PPP2R5D (Serine/threonine-protein phosphatase 2A 56 kDa regulatory subunit) in Chlorocebus sabaeus

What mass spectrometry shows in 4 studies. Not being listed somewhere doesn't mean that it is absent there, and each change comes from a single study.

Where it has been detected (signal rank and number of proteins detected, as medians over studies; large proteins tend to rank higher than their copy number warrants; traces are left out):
- Vero E6 cells	rank 460 of 5100 (2 studies, 460 to 470)
- Vero E6 cells (Chlorocebus sabaeus with Severe acute respiratory syndrome coronavirus 2)	rank 1100 of 4400 (3 studies, 430 to 1600)
- COS-7 cells	rank 2200 of 7900 (1 study)